## Candida albicans NAD-specific glutamate dehydrogenase (GDH2) [A0A1D8PI00]

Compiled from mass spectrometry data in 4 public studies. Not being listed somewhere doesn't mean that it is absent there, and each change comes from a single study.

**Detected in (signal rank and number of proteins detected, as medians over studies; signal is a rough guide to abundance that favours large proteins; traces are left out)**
* cultured cells; #540 of 3600 (3 studies, 360 to 1200)
* bone marrow-derived macrophages (Mus musculus with Candida albicans); #920 of 9300 (1 study)

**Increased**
* Candida albicans SC5314 cells; YNB-NAG vs YNB minimal medium: 1.8-fold (n=4)
* Candida albicans SC5314 cells; Lee medium vs YNB minimal medium: 2.6-fold (n=4)
* Candida albicans SC5314 cells; Spider medium vs YNB minimal medium: 11-fold (n=4)

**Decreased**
* Candida albicans cells; gid5 deletion vs wild type: 1.9-fold (n=3)